Title: Simulated ischemia versus 20% oxygen in cultured human bone marrow mesenchymal stem cells

Human bone marrow mesenchymal stem cells were exposed in culture to simulated ischemia, which models lack of oxygen together with limited nutrients, and compared with cells kept at standard 20% oxygen. The study investigates the metabolic rewiring that lets stem cells survive and proliferate under such conditions.

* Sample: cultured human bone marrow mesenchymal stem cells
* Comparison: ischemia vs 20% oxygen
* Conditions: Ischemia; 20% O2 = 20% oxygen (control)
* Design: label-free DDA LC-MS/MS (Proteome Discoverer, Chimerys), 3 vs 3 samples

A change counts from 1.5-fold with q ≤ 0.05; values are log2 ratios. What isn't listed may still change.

Of 3805 proteins compared, 35 were higher and 8 lower in “Ischemia” than in “20% O2”.

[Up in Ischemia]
* NDRG1 – Protein NDRG1: +2.9, 3/3 agree, q=0.008
* AK4 – Adenylate kinase 4, mitochondrial: +2.7, 3/3 agree, q=0.007
* SSH1 – Protein phosphatase Slingshot homolog 1: +2.4, 3/3 agree, q=0.05
* ENO2 – Gamma-enolase: +2.4, 3/3 agree, q=0.007
* SLC2A1 – Solute carrier family 2, facilitated glucose transporter member 1: +2.4, 3/3 agree, q=0.01
* ERO1A – ERO1-like protein alpha: +2.0, 3/3 agree, q=0.03
* TRUB1 – Pseudouridylate synthase TRUB1: +2.0, 3/3 agree, q=0.04
* PGK1 – Phosphoglycerate kinase 1: +2.0, 3/3 agree, q=0.007
* FTL – Ferritin light chain: +1.9, 3/3 agree, q=0.02
* DPYD – Dihydropyrimidine dehydrogenase [NADP(+)]: +1.6, 3/3 agree, q=0.03
* FTH1 – Ferritin heavy chain: +1.5, 3/3 agree, q=0.009
* GBE1 – 1,4-alpha-glucan-branching enzyme: +1.2, 3/3 agree, q=0.009
* LZTR1 – Leucine-zipper-like transcriptional regulator 1: +1.2, 3/3 agree, q=0.03
* GPI – Glucose-6-phosphate isomerase: +1.2, 3/3 agree, q=0.009
* PGAM1 – Phosphoglycerate mutase 1: +1.1, 3/3 agree, q=0.02
* TPI1 – Triosephosphate isomerase: +1.0, 3/3 agree, q=0.01
* FOCAD – Focadhesin: +1.0, 3/3 agree, q=0.02
* ALDOA – Fructose-bisphosphate aldolase A: +1.0, 3/3 agree, q=0.01
* ACOT9 – Acyl-coenzyme A thioesterase 9, mitochondrial: +1.0, 3/3 agree, q=0.01
* NDUFA13 – NADH dehydrogenase [ubiquinone] 1 alpha subcomplex subunit 13: +1.0, 3/3 agree, q=0.03
* ACO1 – Cytoplasmic aconitate hydratase: +1.0, 3/3 agree, q=0.03
* MIF – Macrophage migration inhibitory factor: +1.0, 3/3 agree, q=0.03
* LONP1 – Lon protease homolog, mitochondrial: +1.0, 3/3 agree, q=0.04
* LDHA – L-lactate dehydrogenase A chain: +1.0, 3/3 agree, q=0.009
* GAPDH – Glyceraldehyde-3-phosphate dehydrogenase: +1.0, 3/3 agree, q=0.01
* UAP1 – UDP-N-acetylhexosamine pyrophosphorylase: +0.9, 3/3 agree, q=0.02
* RASA3 – Ras GTPase-activating protein 3: +0.9, 3/3 agree, q=0.05
* FAM3C – Protein FAM3C: +0.8, 3/3 agree, q=0.03
* ABCB6 – ATP-binding cassette sub-family B member 6: +0.8, 3/3 agree, q=0.04
* COPG2 – Coatomer subunit gamma-2: +0.8, 3/3 agree, q=0.03
* ENO1 – Alpha-enolase: +0.8, 3/3 agree, q=0.02
* MIPEP – Mitochondrial intermediate peptidase: +0.8, 3/3 agree, q=0.05
* SARS1 – Serine--tRNA ligase, cytoplasmic: +0.7, 3/3 agree, q=0.04
* PSMD11 – 26S proteasome non-ATPase regulatory subunit 11: +0.7, 3/3 agree, q=0.03
* GCC2 – GRIP and coiled-coil domain-containing protein 2: +0.6, 3/3 agree, q=0.04

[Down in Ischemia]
* COL3A1 – Collagen alpha-1(III) chain: -3.9, 3/3 agree, q=0.02
* SDF2 – Stromal cell-derived factor 2: -3.6, 2/2 agree, q=0.04
* COL1A1 – Collagen alpha-1(I) chain: -3.2, 3/3 agree, q=0.009
* HSPA14 – Heat shock 70 kDa protein 14: -2.9, 2/2 agree, q=0.05
* COL1A2 – Collagen alpha-2(I) chain: -2.3, 3/3 agree, q=0.02
* CTHRC1 – Collagen triple helix repeat-containing protein 1: -1.7, 3/3 agree, q=0.03
* THBS1 – Thrombospondin-1: -1.5, 3/3 agree, q=0.02
* CACNA2D1 – Voltage-dependent calcium channel subunit alpha-2/delta-1: -1.1, 3/3 agree, q=0.03

Hypoxia-inducible proteins dominate the increases: NDRG1, AK4, gamma-enolase, the glucose transporter GLUT1 (SLC2A1), ERO1A and many glycolytic enzymes. Fibrillar collagens I and III, CTHRC1 and thrombospondin-1 drop strongly, pointing to reduced matrix production.